Proteome of Geobacter ammonificans whole cells from a nitrate-limited acetate chemostat (1 to 483 of 1449)

Geobacter ammonificans strain G1 is a deltaproteobacterium isolated from activated-sludge enrichments that carries out dissimilatory nitrate reduction to ammonium (DNRA). It grows only with acetate as electron donor and carbon source and nitrate as electron acceptor. Cells were taken from a steady-state chemostat limited by nitrate at a dilution rate of 0.05 per hour and lysed whole for shotgun proteomics.

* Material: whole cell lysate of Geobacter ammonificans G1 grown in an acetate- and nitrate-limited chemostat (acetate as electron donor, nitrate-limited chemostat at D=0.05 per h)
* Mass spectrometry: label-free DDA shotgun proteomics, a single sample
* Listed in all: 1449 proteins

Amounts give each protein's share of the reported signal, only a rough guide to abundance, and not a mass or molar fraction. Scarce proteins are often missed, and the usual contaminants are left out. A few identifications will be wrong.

putative LamB porin family protein (45540366): 9%; Malate dehydrogenase (45538230): 4.3%; Isocitrate dehydrogenase (45538231): 4.1%; protein chain elongation factor EF-Tu possible GTP-binding factor (duplicate of tufA) (45538521): 3.5%; protein chain elongation factor EF-Tu possible GTP-binding factor (duplicate of tufA) (45538506): 3.5%; bifunctional aconitate hydratase 2 and 2-methylisocitrate dehydratase (45539591): 2%; Hydroxylamine reductase (45540332): 1.6%; Cytochrome c family protein (45539788): 1.5%; 2-oxoglutarate synthase subunit KorA (45538228): 1.4%; Citrate synthase (45538810): 1.4%.
nitrate reductase periplasmic large subunit (45539783): 1.3%; Flagellin domain protein (45540525): 1.2%; Succinyl-CoA:coenzyme A transferase (45540199): 1.2%; Aspartate aminotransferase (45539072): 1.1%; 2-oxoglutarate synthase subunit KorC (45538226): 1%; anaerobic class I fumarate hydratase (fumarase B) (45539382): 0.99%; OmpA/MotB domain protein (45538165): 0.99%; Pyruvate phosphate dikinase (45538173): 0.89%; fragment of NADH dehydrogenase I chain C D (part 2) (45540144): 0.84%; 2-oxoglutarate synthase subunit KorB (45538227): 0.82%.
Cytochrome c class I (45538359): 0.78%; exported protein of unknown function (45539017): 0.76%; chaperone Hsp60 peptide-dependent ATPase heat shock protein (45540283): 0.7%; Molybdopterin oxidoreductase (45540141): 0.64%; PpiC-type peptidyl-prolyl cis-trans isomerase (45538140): 0.63%; Pilin domain protein (45539016): 0.57%; glyceraldehyde-3-phosphate dehydrogenase A (45538620): 0.57%; Elongation factor G (45538317): 0.53%; Succinate dehydrogenase or fumarate reductase flavoprotein subunit (45538613): 0.51%; thioredoxin 1 (45540299): 0.51%.
50S ribosomal subunit protein L7/L12 (45538514): 0.51%; putative conserved flavoprotein (45539813): 0.47%; Molybdopterin oxidoreductase (45537956): 0.47%; NADP-reducing hydrogenase subunit HndC (45540142): 0.46%; cysteine synthase A O-acetylserine sulfhydrolase A subunit (45540317): 0.43%; cysteine synthase A O-acetylserine sulfhydrolase A subunit (45539879): 0.43%; Aspartokinase (45539367): 0.42%; Aconitate hydratase (45538365): 0.4%; 30S ribosomal subunit protein S1 (45539048): 0.4%; protein chain elongation factor EF-G GTP-binding (45538520): 0.39%.
Rhodanese domain protein (45539910): 0.39%; Desulfoferrodoxin (45538910): 0.38%; chaperone Hsp70 in DNA biosynthesis/cell division (45539835): 0.38%; HU DNA-binding transcriptional regulator beta subunit (45538957): 0.38%; protein chain elongation factor EF-Ts (45538773): 0.36%; adenylosuccinate synthetase (45540544): 0.35%; 4Fe-4S ferredoxin iron-sulfur binding domain protein (45538614): 0.35%; C4-dicarboxylate-binding periplasmic protein (45539733): 0.35%; C4-dicarboxylate-binding periplasmic protein (45539730): 0.35%; serine hydroxymethyltransferase (45538947): 0.34%.
Phosphoenolpyruvate carboxykinase (45538066): 0.34%; Type IV pilus secretin PilQ (45538734): 0.34%; 50S ribosomal protein L25 (45538906): 0.33%; Alkyl hydroperoxide reductase/ Thiol specific antioxidant/ Mal allergen (45540212): 0.32%; Fructose-bisphosphate aldolase (45540009): 0.31%; conserved exported protein of unknown function (45539975): 0.31%; 3-oxoacyl-[acyl-carrier-protein] synthase II (45538945): 0.3%; Methyl-accepting chemotaxis sensory transducer (45537993): 0.3%; FAD-dependent pyridine nucleotide-disulphide oxidoreductase (45537957): 0.29%; 3-isopropylmalate dehydrogenase (45540202): 0.29%.
Rubrerythrin (45538595): 0.29%; DNA-binding transcriptional repressor (45540404): 0.28%; methionine adenosyltransferase 1 (45540203): 0.27%; F1 sector of membrane-bound ATP synthase alpha subunit (45540390): 0.27%; protein of unknown function (45540524): 0.27%; putative thiol peroxidase (45538384): 0.27%; putative 2-oxoacid-flavodoxin fused oxidoreductase:conserved protein (45540592): 0.26%; Phosphoribosylaminoimidazole-succinocarboxamide synthase (45538000): 0.25%; membrane-bound ATP synthase F1 sector beta-subunit (45540388): 0.25%; peptidyl-prolyl cis-trans isomerase A (rotamase A) (45538418): 0.24%.
phosphoglycerate kinase (45538619): 0.24%; multifunctional nucleoside diphosphate kinase and apyrimidinic endonuclease and 3'-phosphodiesterase (45538150): 0.24%; conserved protein of unknown function (45538267): 0.24%; glutamate dehydrogenase NADP-specific (45537974): 0.24%; chaperone Hsp10 affects cell division (45540284): 0.23%; Chemotaxis protein CheY homolog (45537915): 0.23%; Ankyrin (45540158): 0.23%; fragment of NADH dehydrogenase I chain C D (part 1) (45540145): 0.23%; 3-oxoacyl-[acyl-carrier-protein] synthase 3 (45538243): 0.21%; stress protein member of the CspA-family (45538870): 0.21%.
fused IMP cyclohydrolase (45539951): 0.21%; O-acetyl-L-homoserine sulfhydrylase (45539714): 0.2%; aspartyl-tRNA synthetase (45538623): 0.2%; TPR repeat-containing protein (45540530): 0.2%; conserved exported protein of unknown function (45538722): 0.2%; acetolactate synthase III large subunit (45539026): 0.2%; aspartate-semialdehyde dehydrogenase NAD(P)-binding (45540201): 0.19%; S-layer domain protein (45539839): 0.19%; 3-hydroxyisobutyrate dehydrogenase (45538308): 0.19%; Universal stress protein (45538158): 0.18%.
CheW protein (45539726): 0.18%; conserved exported protein of unknown function (45540229): 0.18%; isoprenoid biosynthesis protein with amidotransferase-like domain (45540186): 0.18%; NAD(P)H quinone oxidoreductase PIG3 family (45538720): 0.18%; NADH-quinone oxidoreductase subunit I 1 (45540139): 0.18%; Nitrogen-fixing NifU domain protein (45540620): 0.18%; Conserved repeat domain protein (45538169): 0.17%; polynucleotide phosphorylase/polyadenylase (45538795): 0.17%; 3-isopropylmalate dehydratase large subunit (45537954): 0.17%; conserved exported protein of unknown function (45540033): 0.17%.
methylmalonyl-CoA mutase (45540369): 0.17%; Chemotaxis response regulator protein-glutamate methylesterase of group 1 operon (45539939): 0.17%; uroporphyrinogen decarboxylase (45540600): 0.17%; conserved exported protein of unknown function (45540031): 0.17%; acetyl-CoA carboxylase biotin carboxylase subunit (45540081): 0.17%; putative Lipoprotein (45538045): 0.17%; 50S ribosomal protein L9 (45538896): 0.17%; 30S ribosomal protein S6 (45538899): 0.16%; Peptidoglycan-associated lipoprotein (45538073): 0.15%; conserved protein of unknown function (45538232): 0.15%.
CheA signal transduction histidine kinase (45539942): 0.15%; Phosphoglucomutase (45540075): 0.15%; conserved exported protein of unknown function (45540546): 0.15%; bifunctional 5 10-methylene-tetrahydrofolate dehydrogenase and 5 10-methylene-tetrahydrofolate cyclohydrolase (45540301): 0.15%; NADH dehydrogenase (Ubiquinone) 24 kDa subunit (45540143): 0.15%; enolase (45538757): 0.14%; RNA polymerase alpha subunit (45538551): 0.14%; D-3-phosphoglycerate dehydrogenase (45539130): 0.14%; Rubrerythrin (45538909): 0.14%; Tryptophan synthase beta chain 2 (45539989): 0.14%.
Transketolase (45539688): 0.14%; conserved protein of unknown function (45538229): 0.14%; conserved membrane protein of unknown function (45540534): 0.13%; 3-oxoacyl-[acyl-carrier-protein] reductase (45538943): 0.13%; Molybdate-binding periplasmic protein (45537825): 0.13%; conserved protein of unknown function (45540161): 0.13%; Response regulator receiver modulated CheW protein (45539521): 0.13%; Ribosome-associated factor Y (45538645): 0.12%; 30S ribosomal subunit protein S8 (45538538): 0.12%; catalase/hydroperoxidase HPI(I) (45538593): 0.12%.
Trigger factor (45538954): 0.12%; conserved protein of unknown function (45538900): 0.12%; Tetratricopeptide TPR_2 repeat protein (45540343): 0.12%; Anti-sigma factor antagonist (45538993): 0.12%; putative ferritin-2 (45538727): 0.12%; cysteine desulfurase (tRNA sulfurtransferase) PLP-dependent (45540073): 0.12%; Preprotein translocase YajC subunit (45539581): 0.12%; Branched-chain-amino-acid aminotransferase 2 (45538864): 0.12%; conserved protein of unknown function (45540002): 0.12%; DNA polymerase III subunit beta (45537762): 0.11%.
Extracellular ligand-binding receptor (45539559): 0.11%; 3-deoxy-D-arabino-heptulosonate-7-phosphate synthase tyrosine-repressible (45538630): 0.11%; 50S ribosomal protein L11 (45538511): 0.11%; Methyl-accepting chemotaxis sensory transducer (45540221): 0.11%; putative Sulfurtransferase (45539884): 0.11%; Uncharacterized AIPM/Hcit synthase family transferase TM_0552 (45539203): 0.11%; Cytochrome c7 (45539953): 0.11%; CRISPR-associated protein Csd2 family (45538670): 0.11%; Transcription termination/antitermination protein NusA (45538802): 0.11%; ferredoxin-type protein essential for electron transfer from ubiquinol to periplasmic nitrate reductase (NapAB) (45539784): 0.11%.
Polysaccharide export protein (45540251): 0.11%; glucose-1-phosphate thymidylyltransferase (45538632): 0.11%; Flavo-diiron protein FprA1 (45537879): 0.11%; carbamoyl-phosphate synthase large subunit (45539194): 0.11%; Uncharacterized symporter YwcA (45538862): 0.1%; conserved protein of unknown function (45540076): 0.1%; Phosphoribosylformylglycinamidine synthase 2 (45539034): 0.1%; ATP-binding cell division protein involved in recruitment of FtsK to Z ring (45540177): 0.1%; 30S ribosomal subunit protein S5 (45538542): 0.1%; dihydrodipicolinate synthase (45538003): 0.1%.
UDP-glucose 6-dehydrogenase (45538809): 0.1%; Acetate kinase (45539178): 0.1%; cystathionine gamma-synthase PLP-dependent (45540513): 0.097%; putative periplasmic serine endoprotease DegP-like (45538486): 0.097%; conserved exported protein of unknown function (45539033): 0.097%; HU DNA-binding transcriptional regulator beta subunit (45538863): 0.095%; conserved protein of unknown function (45540310): 0.095%; Arylsulfate sulfotransferase AssT (45539678): 0.095%; putative aspartate aminotransferase YhdR (45538901): 0.094%; Flagellar FlaF family protein (45540522): 0.094%.
2-isopropylmalate synthase (45540554): 0.094%; N-methylation domain-containing protein (45540289): 0.093%; Pyruvate carboxylase (45539522): 0.093%; carbamoyl-phosphate synthase large subunit (45539193): 0.091%; Methylthioribose-1-phosphate isomerase (45540565): 0.091%; conserved exported protein of unknown function (45539699): 0.091%; glutamate-1-semialdehyde aminotransferase (aminomutase) (45540363): 0.09%; Extracellular ligand-binding receptor (45539560): 0.089%; Rubrerythrin (45538419): 0.089%; Tetratricopeptide TPR_2 repeat protein (45540154): 0.088%.
fused putative transporter subunits of ABC superfamily: ATP-binding components (45538881): 0.088%; Heat shock protein Hsp20 (45539823): 0.088%; UDP-N-acetylmuramate:L-alanine ligase (45540173): 0.087%; CRISPR-associated protein Csd1 family (45538669): 0.087%; Tetratricopeptide TPR_2 repeat protein (45539584): 0.087%; Inhibitor of MCP methylation-like protein (45539396): 0.087%; Biotin-dependent acyl-CoA carboxylase biotin carboxylase subunit (45540371): 0.087%; Methyl-accepting chemotaxis sensory transducer (45539778): 0.086%; conserved exported protein of unknown function (45539807): 0.086%; Glycine--tRNA ligase beta subunit (45539769): 0.086%.
Response regulator receiver protein (45540003): 0.086%; Rubrerythrin (45539779): 0.085%; phosphoribosylglycinamide synthetase phosphoribosylamine-glycine ligase (45539952): 0.085%; sulfate transporter subunit (45539922): 0.083%; Cytochrome c oxidase cbb3-type subunit II (45539668): 0.083%; Triosephosphate isomerase (45538618): 0.083%; Phospho-2-dehydro-3-deoxyheptonate aldolase (45539686): 0.082%; Chemotaxis protein CheY (45538597): 0.081%; Cystathionine gamma-lyase (45540514): 0.081%; Twitching mobility protein (45539458): 0.081%.
FKBP-type peptidyl-prolyl cis-trans isomerase (45537851): 0.08%; Outer membrane chaperone Skp (OmpH) (45538466): 0.079%; NADH-quinone oxidoreductase subunit B (45540146): 0.078%; Peptidoglycan-binding LysM (45540379): 0.078%; flagellar basal body P-ring protein (45537948): 0.078%; conserved protein of unknown function (45539513): 0.077%; 30S ribosomal protein S10 (45538522): 0.077%; GMP synthetase (glutamine aminotransferase) (45539399): 0.077%; alanyl-tRNA synthetase (45540346): 0.077%; Short-chain dehydrogenase/reductase SDR (45538200): 0.076%.
Aconitate hydratase domain protein (45537953): 0.075%; fragment of fused UDP-L-Ara4N formyltransferase (45540626): 0.074%; hydrogenase 1 large subunit (45540057): 0.074%; Sporulation domain protein (45538316): 0.074%; DNA strand exchange and recombination protein with protease and nuclease activity. (45540339): 0.073%; Transcriptional regulator IclR family (45538043): 0.073%; 50S ribosomal subunit protein L13 (45540097): 0.073%; Protein FixA (45537972): 0.073%; Response regulator receiver protein (45540520): 0.073%; PpiC-type peptidyl-prolyl cis-trans isomerase (45538596): 0.072%.
Ribonucleoside-diphosphate reductase (45539063): 0.072%; 6-phosphofructokinase (45539484): 0.071%; conserved protein of unknown function (45539287): 0.07%; Tol-pal system protein YbgF (45538459): 0.07%; putative Lipoprotein (45538082): 0.07%; Carboxy-terminal-processing protease (45538963): 0.07%; 50S ribosomal subunit protein L29 (45538531): 0.069%; Thymidylate kinase (45540370): 0.069%; cell wall structural complex MreBCD actin-like component MreB (45538291): 0.068%; UDP-N-acetyl-D-glucosamine 6-dehydrogenase (45540272): 0.068%.
Homoserine dehydrogenase (45539988): 0.067%; LL-diaminopimelate aminotransferase (45538005): 0.067%; 50S ribosomal subunit protein L5 (45538536): 0.067%; Dps-like bacterioferritin (45538594): 0.066%; 50S ribosomal protein L10 (45538513): 0.066%; 50S ribosomal subunit protein L31 (45539772): 0.066%; Predicted nucleoside-diphosphate sugar epimerase (45540264): 0.065%; conserved protein of unknown function (45540034): 0.065%; acetyl-CoA carboxylase carboxytransferase alpha subunit (45539655): 0.065%; conserved exported protein of unknown function (45539547): 0.065%.
Methylmalonyl-CoA decarboxylase (45538493): 0.065%; Carboxynorspermidine synthase (45538792): 0.065%; Peptidase M29 aminopeptidase II (45539717): 0.065%; protein of unknown function (45540218): 0.064%; prolyl-tRNA synthetase (45539084): 0.064%; GTP-binding tubulin-like cell division protein (45540178): 0.064%; Methyl-accepting chemotaxis sensory transducer (45539159): 0.064%; dihydroxyacid dehydratase (45539024): 0.063%; Metal dependent phosphohydrolase (45539940): 0.063%; Rubrerythrin (45538500): 0.063%.
Fructose-1 6-bisphosphatase class 1 (45539553): 0.063%; Protoporphyrinogen oxidase (45540287): 0.062%; Glycosyl transferase family 2 (45537856): 0.062%; DNA-directed RNA polymerase subunit beta (45538515): 0.062%; Pleiotropic regulatory protein (45538471): 0.062%; Acetylornithine aminotransferase (45540350): 0.062%; conserved exported protein of unknown function (45540035): 0.061%; Histone family protein DNA-binding protein (45539181): 0.061%; Nitrogen fixation protein NifU (45540074): 0.061%; Methyl-accepting chemotaxis sensory transducer (45537890): 0.061%.
Protein translocase subunit SecD (45539582): 0.061%; conserved protein of unknown function (45538561): 0.061%; Tol-pal system protein YbgF (45540380): 0.06%; Tetratricopeptide TPR_2 repeat protein (45537857): 0.06%; General secretion pathway protein D (45539469): 0.06%; conserved protein of unknown function (45538001): 0.06%; DNA-directed RNA polymerase beta' chain (Transcriptase beta' chain) (RNA polymerase beta' subunit) (45538516): 0.059%; conserved protein of unknown function (45537859): 0.059%; Adenosylhomocysteinase (45537961): 0.059%; protein of unknown function (45537871): 0.058%.
lysine tRNA synthetase constitutive (45538462): 0.058%; acetolactate synthase III thiamin-dependent small subunit (45539027): 0.058%; N-acetyl-gamma-glutamyl-phosphate reductase (45540094): 0.058%; CheW protein (45539943): 0.057%; hydroxymethylbilane synthase (45540293): 0.057%; Response regulator receiver modulated diguanylate cyclase (45540428): 0.057%; Gamma-glutamyl phosphate reductase (45540563): 0.057%; Glucose-1-phosphate adenylyltransferase (45538492): 0.056%; conserved exported protein of unknown function (45539872): 0.056%; ribosome recycling factor (45538771): 0.056%.
CheC domain protein (45538598): 0.056%; conserved protein of unknown function (45537852): 0.055%; hydrogenase 1 large subunit (45538967): 0.055%; Cytochrome c family protein (45538978): 0.055%; Type IV pilus assembly PilZ (45540008): 0.055%; phosphoribosylpyrophosphate synthase (45538905): 0.055%; 30S ribosomal subunit protein S15 (45538796): 0.055%; Integration host factor subunit beta (45539708): 0.054%; Metal dependent phosphohydrolase (45539075): 0.054%; Metallophosphoesterase (45538958): 0.054%.
4Fe-4S ferredoxin iron-sulfur binding domain protein (45540331): 0.053%; leucyl-tRNA synthetase (45539109): 0.053%; Ferritin-like domain protein (45539534): 0.053%; Beta-lactamase domain protein (45539551): 0.053%; Cytochrome c class I (45539670): 0.053%; UDP-N-acetylglucosamine 1-carboxyvinyltransferase (45538496): 0.053%; 4-hydroxy-3-methylbut-2-enyl diphosphate reductase (45539047): 0.052%; 30S ribosomal subunit protein S16 (45539514): 0.052%; protein of unknown function (45539151): 0.052%; conserved protein of unknown function (45539659): 0.052%.
ATP phosphoribosyltransferase (45539972): 0.051%; Transcriptional regulator MucR family (45539069): 0.051%; Beta-lactamase domain protein (45540540): 0.051%; succinate-semialdehyde dehydrogenase I NADP-dependent (45539797): 0.051%; glycogen phosphorylase (45539480): 0.051%; conserved protein of unknown function (45537964): 0.051%; conserved protein of unknown function (45540302): 0.051%; Bifunctional protein PyrR (45539201): 0.05%; regulatory protein P-II 2 for nitrogen assimilation by glutamine synthetase regulates GlnL (NRII) and GlnE (ATase) (45539636): 0.05%; threonyl-tRNA synthetase (45539454): 0.05%.
conserved protein of unknown function (45540102): 0.05%; conserved protein of unknown function (45537916): 0.05%; Methyl-accepting chemotaxis sensory transducer (45538284): 0.05%; Chemotaxis protein methyltransferase (45539941): 0.05%; Type IV pilus assembly protein PilM (45538730): 0.049%; acetyl-CoA carboxylase beta (carboxyltranferase) subunit (45538355): 0.049%; Nitroreductase (45538188): 0.049%; quinolinate synthase L-aspartate oxidase (B protein) subunit (45539464): 0.049%; Cytochrome c family protein (45539927): 0.049%; Glutamine--fructose-6-phosphate aminotransferase [isomerizing] (45538498): 0.049%.
Electron transfer flavoprotein alpha subunit (45537971): 0.049%; Methyl-accepting chemotaxis sensory transducer (45538124): 0.048%; ATP synthase subunit b (45540392): 0.048%; 50S ribosomal subunit protein L1 (45538512): 0.048%; fragment of bifunctional protein (45539045): 0.048%; Flagellar FlaF family protein (45540531): 0.048%; O-acetyl-L-homoserine sulfhydrylase (45538338): 0.048%; putative chromosome-partitioning protein ParB (45540394): 0.048%; Oxidoreductase domain protein (45538470): 0.048%; Methionine synthase (45537992): 0.047%.
conserved exported protein of unknown function (45539700): 0.047%; D-alanine:D-alanine ligase (45540175): 0.047%; conserved exported protein of unknown function (45539853): 0.046%; conserved membrane protein of unknown function (45537970): 0.046%; CTP synthetase (45539133): 0.046%; glutamyl-tRNA synthetase (45537768): 0.045%; Response regulator receiver modulated metal dependent phosphohydrolase (45539501): 0.045%; conserved exported protein of unknown function (45540348): 0.045%; LemA family protein (45538213): 0.045%; RNA polymerase-binding transcription factor DksA (45537881): 0.045%.
putative aldolase (45538606): 0.045%; transcription termination factor (45538510): 0.044%; phosphoribosylaminoimidazole synthetase (45538988): 0.044%; conserved exported protein of unknown function (45540032): 0.044%; Flagellar hook-associated protein 3 (45537952): 0.044%; GTP-binding signal recognition particle SRP54 G-domain (45537941): 0.044%; Tetratricopeptide TPR_2 repeat protein (45538996): 0.044%; putative phytochrome sensor protein (45539546): 0.044%; ribose 5-phosphate isomerase B/allose 6-phosphate isomerase (45538946): 0.044%; conserved exported protein of unknown function (45539032): 0.043%.
Diaminopimelate epimerase (45540584): 0.043%; conserved protein of unknown function (45540610): 0.043%; 50S ribosomal protein L14 (45538534): 0.043%; UDP-N-acetylmuramoyl-L-alanyl-D-glutamate--2 6-diaminopimelate ligase (45540167): 0.043%; isoleucyl-tRNA synthetase (45538292): 0.043%; Methionine--tRNA ligase (45539443): 0.043%; Dihydrolipoamide dehydrogenase (45538364): 0.042%; Dihydrolipoyllysine-residue succinyltransferase component of 2-oxoglutarate dehydrogenase complex (45538363): 0.042%; Type IV pilus assembly protein PilY1 (45538058): 0.042%; Enoyl-[acyl-carrier-protein] reductase (45538953): 0.042%.
conserved protein of unknown function (45539028): 0.042%; exported protein of unknown function (45538735): 0.042%; glycine cleavage complex lipoylprotein (45540069): 0.041%; Amidophosphoribosyltransferase (45539037): 0.041%; Site-determining protein (45537942): 0.041%; protein chain initiation factor IF-1 (45539391): 0.041%; N5-carboxyaminoimidazole ribonucleotide mutase (45538852): 0.041%; Hemerythrin-like metal-binding protein (45537999): 0.041%; 2-dehydro-3-deoxyphosphooctonate aldolase (45538652): 0.04%; Transport-associated protein (45538311): 0.04%.
30S ribosomal protein S9 (45540096): 0.04%; 50S ribosomal subunit protein L24 (45538535): 0.04%; acyl carrier protein (ACP) (45538944): 0.04%; conserved protein of unknown function (45539702): 0.04%; conserved protein of unknown function (45539112): 0.04%; Hopanoid biosynthesis associated radical SAM protein HpnJ (45539852): 0.04%; Cobyrinic acid a c-diamide synthase family protein (45538248): 0.04%; glycyl-tRNA synthetase alpha chain (45539770): 0.04%; thiamin biosynthesis ThiGH complex subunit (45537797): 0.039%; Phosphate acetyltransferase (45539992): 0.039%.
succinyl-CoA synthetase NAD(P)-binding alpha subunit (45538760): 0.039%; Flagellar L-ring protein (45537947): 0.039%; conserved exported protein of unknown function (45538563): 0.039%; conserved exported protein of unknown function (45537883): 0.039%; Alanine--glyoxylate transaminase (45540537): 0.038%; preprotein translocase subunit ATPase (45538657): 0.038%; conserved protein of unknown function (45539466): 0.038%; Translation initiation factor IF-2 (45538800): 0.038%; Aspartyl/glutamyl-tRNA(Asn/Gln) amidotransferase subunit B (45540100): 0.037%; Radical SAM domain protein (45540434): 0.037%.
Outer membrane efflux protein (45540402): 0.037%; Threonine synthase (45539246): 0.037%; Nucleotidyl transferase (45540521): 0.037%; dTDP-glucose 4 6-dehydratase (45538737): 0.037%; Acetoin:2 6-dichlorophenolindophenol oxidoreductase subunit beta (45540254): 0.037%; putative peroxiredoxin bcp (45539780): 0.036%; Orotidine 5'-phosphate decarboxylase (45539433): 0.036%; Diaminopimelate decarboxylase (45538025): 0.036%; Response regulator receiver protein (45539157): 0.036%; malonyl-CoA-[acyl-carrier-protein] transacylase (45538941): 0.036%.
Serine acetyltransferase (45539381): 0.036%; Aminomethyltransferase (45540070): 0.035%; putative HTH-type transcriptional regulator rrf2-like (45539878): 0.035%; Twitching mobility protein (45540238): 0.035%; Methyl-accepting chemotaxis sensory transducer (45539768): 0.035%; Adenylosuccinate lyase (45539030): 0.035%; 2C-methyl-D-erythritol 2 4-cyclodiphosphate synthase (45540207): 0.035%; CoA-binding domain protein (45538135): 0.035%; protein of unknown function (45540004): 0.035%; Ribosomal protein S12 methylthiotransferase RimO (45537792): 0.035%.
Rieske (2Fe-2S) domain protein (45540214): 0.035%; Chaperone protein HtpG (45539092): 0.035%; Nitroreductase (45540489): 0.034%; conserved protein of unknown function (45539051): 0.034%; Beta-lactamase domain protein (45538933): 0.034%; (3R)-hydroxymyristol acyl carrier protein dehydratase (45538468): 0.034%; putative GAF sensor protein (45538156): 0.033%; Surface antigen variable number repeat family protein (45540559): 0.033%; Type IV pilus assembly PilZ (45539550): 0.032%; 50S ribosomal subunit protein L18 (45538540): 0.032%.
Sigma-54-dependent transcriptional response regulator (45539299): 0.032%; Stress responsive alpha-beta barrel domain protein (45539050): 0.032%; Riboflavin biosynthesis protein RibBA (45539174): 0.032%; UDP-2-acetamido-3-amino-2 3-dideoxy-D-glucuronate N-acetyltransferase (45540273): 0.032%; FAD-dependent pyridine nucleotide-disulfide oxidoreductase family protein (45538819): 0.031%; DNA gyrase subunit B (45537764): 0.031%; OmpW family protein (45539587): 0.031%; Precorrin-6y C5 15-methyltransferase (Decarboxylating) CbiE subunit (45538093): 0.031%; DNA ligase (45540286): 0.03%; CBS domain containing membrane protein (45539369): 0.03%.
Pilus assembly protein PilO (45538732): 0.03%; seryl-tRNA synthetase also charges selenocysteinyl-tRNA with serine (45537912): 0.03%; Anthranilate synthase component 1 (45539520): 0.03%; UDP-N-acetylglucosamine acetyltransferase (45538469): 0.03%; 50S ribosomal subunit protein L30 (45538543): 0.03%; fragment of bifunctional protein (45538740): 0.03%; ResB family protein (45539954): 0.03%; protein of unknown function (45537870): 0.029%; putative response regulator receiver domain protein CheY (45539138): 0.029%; UTP--glucose-1-phosphate uridylyltransferase (45540300): 0.029%.
Diguanylate cyclase (45540578): 0.029%; Flagellar motor switch protein FliN (45537934): 0.029%; putative enzyme (45540604): 0.029%; conserved exported protein of unknown function (45539467): 0.029%; UDP-N-acetyl-2-amino-2-deoxy-D-glucuronate oxidase (45540274): 0.029%; Succinate dehydrogenase (Or fumarate reductase) cytochrome b subunit b558 family (45538612): 0.029%; Response regulator receiver protein (45538142): 0.029%; Tyrosine--tRNA ligase (45540615): 0.029%; Indolepyruvate oxidoreductase subunit IorA (fragment) (45539565): 0.029%; phosphoglycero mutase III cofactor-independent (45540567): 0.028%.
Outer membrane protein assembly factor BamA (45538465): 0.028%; NapD family protein (45539782): 0.028%; Nitrite and sulphite reductase 4Fe-4S region (45540318): 0.028%; putative glycine dehydrogenase (decarboxylating) subunit 2 (45540067): 0.028%; Transglutaminase domain protein (45539398): 0.028%; Protein GrpE (45539834): 0.027%; putative Transcriptional regulator (45538155): 0.027%; putative 2 3-bisphosphoglycerate-independent phosphoglycerate mutase (45539495): 0.027%; 50S ribosomal subunit protein L23 (45538525): 0.027%; hydrogenase 1 small subunit (45540056): 0.027%.
acetyl CoA carboxylase BCCP subunit (45540082): 0.027%; Arginine biosynthesis bifunctional protein ArgJ (45538658): 0.027%; NADPH dehydrogenase (45540062): 0.027%; pseudopilin cryptic general secretion pathway (45539472): 0.026%; CheW protein (45539150): 0.026%; FlgN family protein (45537950): 0.026%; Argininosuccinate synthase (45540354): 0.026%; 50S ribosomal subunit protein L6 (45538539): 0.026%; 4-hydroxy-tetrahydrodipicolinate reductase (45538004): 0.026%; Fibronectin type III domain protein (45540344): 0.026%.
protein of unknown function (45537872): 0.026%; Spore coat polysaccharide biosynthesis protein SpsC (45538433): 0.026%; 50S ribosomal subunit protein L15 (45538544): 0.026%; Regulator of nucleoside diphosphate kinase (45539590): 0.026%; fused N-acetyl glucosamine-1-phosphate uridyltransferase (45540422): 0.025%; transcription termination factor (45539771): 0.025%; Orotate phosphoribosyltransferase (45539038): 0.025%; (3R)-hydroxymyristol acyl carrier protein dehydratase (45538942): 0.025%; Ketol-acid reductoisomerase (45538625): 0.025%; conserved exported protein of unknown function (45539885): 0.025%.
protein disaggregation chaperone (45539622): 0.025%; Phosphoribosylformylglycinamidine synthase 1 (45539036): 0.025%; ATP phosphoribosyltransferase regulatory subunit (45540545): 0.025%.

Citric acid cycle enzymes are among the most abundant proteins: malate dehydrogenase, isocitrate dehydrogenase, citrate synthase, aconitase, fumarase and the three subunits of 2-oxoglutarate synthase. This fits complete oxidation of acetate. The respiratory side is represented by the periplasmic nitrate reductase large subunit, hydroxylamine reductase, c-type cytochromes and molybdopterin oxidoreductases, while an outer-membrane porin is the single most abundant protein. Values are percentage shares of the total molecular-weight-normalised spectral counts, not absolute amounts, and the replicates are technical repeats from a single chemostat culture.